ERO1-like protein alpha (Ero1a) in Mesocricetus auratus

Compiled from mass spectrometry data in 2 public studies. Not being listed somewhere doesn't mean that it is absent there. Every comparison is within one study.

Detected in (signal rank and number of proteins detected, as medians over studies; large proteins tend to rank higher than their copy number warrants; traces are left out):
BHK-21 cells; no. 1100 of 7000 (1 study)
inferior colliculus; no. 2900 of 5000 (1 study)

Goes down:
hamster BHK-21 fibroblast cells | 4 °C cold exposure vs 37 °C | 1.4-fold (n=4)